**Transcriptional regulator (BT_2978) in Bacteroides thetaiotaomicron [Q8A3H6]**

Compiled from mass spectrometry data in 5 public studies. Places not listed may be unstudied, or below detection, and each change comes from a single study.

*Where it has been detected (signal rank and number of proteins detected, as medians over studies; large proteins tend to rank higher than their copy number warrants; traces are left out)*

cultured cells; #220 of 1900 (4 studies, 98 to 390)
cultured cells (Bacteroides thetaiotaomicron with Agathobacter rectalis); #230 of 2000 (1 study)

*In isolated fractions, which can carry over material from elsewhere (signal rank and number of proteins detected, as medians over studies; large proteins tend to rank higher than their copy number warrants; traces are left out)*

cultured cells, membranes; #480 of 3200 (1 study)

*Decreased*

egg-white protein vs glucose as sole carbon source — Bacteroides thetaiotaomicron VPI-5482 cultures in minimal medium — 1.9-fold (n=3)
mucin vs glucose as sole carbon source — Bacteroides thetaiotaomicron VPI-5482 cultures in minimal medium — 1.6-fold (n=3)
soy protein vs glucose as sole carbon source — Bacteroides thetaiotaomicron VPI-5482 cultures in minimal medium — 1.9-fold (n=3)